**RH5 DEAD-box ATP-dependent RNA helicase 5 in Arabidopsis thaliana [Q9C551]**

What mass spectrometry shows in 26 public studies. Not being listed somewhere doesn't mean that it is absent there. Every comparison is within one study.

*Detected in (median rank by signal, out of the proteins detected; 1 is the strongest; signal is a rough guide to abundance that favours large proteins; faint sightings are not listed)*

embryo [rank 620 of 1900 (1 study)]
mature pollen [rank 1200 of 3700 (1 study)]
cultured cells [rank 1400 of 3500 (3 studies, 1100 to 3300)]
root [rank 2100 of 6600 (5 studies, 1000 to 3300)]
whole plant [rank 2200 of 7100 (2 studies, 1800 to 2600)]
seedling [rank 2000 of 4900 (5 studies, 1500 to 3000)]
shoot [rank 1900 of 4400 (3 studies, 1100 to 2000)]
cell suspension culture [rank 2900 of 4800 (1 study)]
seed [rank 4100 of 7800 (1 study)]

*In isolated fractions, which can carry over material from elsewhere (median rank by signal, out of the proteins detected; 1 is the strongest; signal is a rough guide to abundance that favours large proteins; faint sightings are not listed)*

cultured cells, clathrin-coated vesicles [rank 360 of 3400 (1 study)]
leaf, cell wall [rank 530 of 2300 (1 study)]

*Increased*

phosphate vs phosphate-starved — Arabidopsis thaliana suspension cell cultures — 3.2-fold (n=4)
phosphite vs phosphate-starved — Arabidopsis thaliana suspension cell cultures — 2.4-fold (n=4)
imbibed (48 h) vs freshly harvested seeds, polysomal fraction — seeds of Arabidopsis thaliana accession Col-0 — 4.1-fold (n=3)
imbibed (48 h) vs after-ripened seeds, monosomal fraction — seeds of Arabidopsis thaliana accession Cvi-0 — 2.4-fold (n=3)
72 h white light vs 0 h (etiolated) — whole seedlings of Arabidopsis thaliana Col-0 grown 3 days in the dark — 8.6-fold (n=3)
var1-1 mutant vs wild type, at 22 °C — whole Arabidopsis thaliana plants — 2.5-fold (n=3)

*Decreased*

heterozygous uS10c deletion vs wild type — 3-day-old Arabidopsis thaliana seedlings — 2.9-fold (n=3)
bpg2 mutant with heterozygous uS10c deletion vs wild type — 3-day-old Arabidopsis thaliana seedlings — 2-fold (n=3)
nitrogen starvation vs control with nitrogen — Arabidopsis thaliana Col-0 plants — quantified only in control (n=4)
nitrogen starvation vs control with nitrogen, in atg5 knockout — Arabidopsis thaliana plants — 5.1-fold (n=4)
nitrogen starvation vs control with nitrogen, in atg7 knockout — Arabidopsis thaliana plants — quantified only in atg7 control (n=4)

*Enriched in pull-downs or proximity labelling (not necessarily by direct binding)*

NRPD1-3xFLAG pull-down vs nrpd1-3 mutant without tag — anti-FLAG pull-downs from flowers of Arabidopsis thaliana — 4.9-fold (n=3)